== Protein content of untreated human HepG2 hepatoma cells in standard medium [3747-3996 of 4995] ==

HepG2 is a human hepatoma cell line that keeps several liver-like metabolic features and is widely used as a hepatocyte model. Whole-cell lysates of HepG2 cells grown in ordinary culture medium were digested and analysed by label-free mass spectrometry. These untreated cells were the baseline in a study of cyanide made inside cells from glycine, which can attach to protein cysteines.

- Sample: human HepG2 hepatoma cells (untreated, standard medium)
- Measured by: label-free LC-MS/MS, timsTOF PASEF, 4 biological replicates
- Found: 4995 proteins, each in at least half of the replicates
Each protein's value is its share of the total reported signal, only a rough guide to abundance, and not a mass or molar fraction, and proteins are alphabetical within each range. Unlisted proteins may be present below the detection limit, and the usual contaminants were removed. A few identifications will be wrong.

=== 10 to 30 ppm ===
- AAMDC
- ABCA1
- ABCB4
- ACACB
- ACOX2
- AFMID
- AIDA
- ANAPC4
- ANKRD39
- APPL2
- ARF5
- ARFRP1
- ARHGAP5
- ARMC8
- ATG13
- ATG16L1
- ATPAF1
- ATRN
- B2M
- BAIAP2L1
- BCKDK
- BLOC1S6
- BPIFB2
- BRAT1
- BUB1B
- C17orf75
- C6orf120
- CACTIN
- CAPN7
- CASP2
- CCDC32
- CCDC88A
- CCDC9
- CCN2
- CDH1
- CDKAL1
- CFAP298
- CFAP36
- CHAC2
- CLPTM1
- CNOT10
- COG7
- COMMD1
- COMMD3
- COMMD6
- CPSF4
- CPT1A
- CRYZL1
- CSNK1A1
- CSTF2T
- CTSH
- CUSTOS
- CWC22
- DAXX
- DBT
- DCBLD1
- DCBLD2
- DCP1B
- DDX28
- DGUOK
- DHRS7
- DHX40
- DIMT1
- DMTN
- DNAH11
- DNAJC17
- DNMT1
- DPF2
- EBAG9
- ECHDC2
- EIF4ENIF1
- EMC3
- EPHB4
- ERGIC2
- FAM114A2
- FAM118A
- FAM83G
- FHL3
- FLAD1
- FNBP1
- FRMD8
- GALNT1
- GEMIN7
- GNAQ
- GOLPH3L
- GRK6
- GTPBP10
- GTSE1
- HAUS1
- HEATR5A
- HEATR6
- HMGCS2
- HSD17B7
- HSPA12A
- INPPL1
- INTS9
- ITPR3
- KANK4
- KDM5B
- KIF13A
- KIF15
- KIF2B
- KIF5A
- KIFC1
- KLC2
- KLHDC4
- KMT2C
- LAMTOR4
- LCLAT1
- LEMD2
- LIG3
- LIN7C
- LLGL2
- LRRC40
- LRRD1
- LTN1
- LYRM4
- MAL2
- MAN2C1
- MAOA
- MAP2K6
- MAPK9
- MAPKAPK3
- MBNL1
- MIF4GD
- MLH1
- MPG
- MRPL35
- MRPS33
- MRS2
- MTCH1
- MTFMT
- MVB12B
- MZT1
- NACC1
- NAGA
- NARS2
- NAXD
- NCK1
- NCOA3
- NDC80
- NDE1
- NDUFAF5
- NDUFB11
- NEDD4L
- NES
- NGEF
- NHSL1
- NID1
- NIPSNAP3A
- NOC3L
- NOL9
- NOP10
- NOPCHAP1
- NT5DC3
- NUDT4
- OSBPL2
- OTUD6B
- P3H4
- PACS1
- PANK4
- PBXIP1
- PCDH15
- PDPR
- PEX3
- PHF3
- PHF6
- PHYHD1
- PISD
- PITHD1
- PKN2
- PLBD2
- POGZ
- POLD3
- POLR1E
- PPL
- PPP3R1
- PPP4R3B
- PRKAG1
- PRKCD
- PRXL2B
- PTPN2
- PYGM
- PYGO2
- RAB43
- RASSF4
- RBCK1
- RBM34
- RBM4B
- RIMOC1
- RIPK1
- RNF126
- RPL34
- RRM2B
- RSBN1L
- SAC3D1
- SCAF4
- SCPEP1
- SCYL2
- SDAD1
- SDHAF2
- SFSWAP
- SHC1
- SHPRH
- SHROOM1
- SLC12A7
- SLC12A9
- SLC20A2
- SLC4A2
- SLX9
- SMARCA4
- SMARCB1
- SMG8
- SNX33
- SNX8
- SPAST
- SPRY4
- SPTBN4
- SRPK2
- STAU2
- TACC2
- TENT4B
- TFDP1
- TFPI
- TGFBR2
- TIMM8A
- TIMMDC1
- TMBIM1
- TOMM7
- TOX4
- TRIM26
- TRIP12
- TRMT13
- TRMT2A
- TTC5
- TUBGCP3
- UBE2F
- UQCC1
- URI1
- USP28
- USP4
- UTP3
- VCPIP1
- VPS53
- YTHDF1
- ZBTB21
- ZFAND2B
- ZNF428
- ZNG1B
- ZNHIT6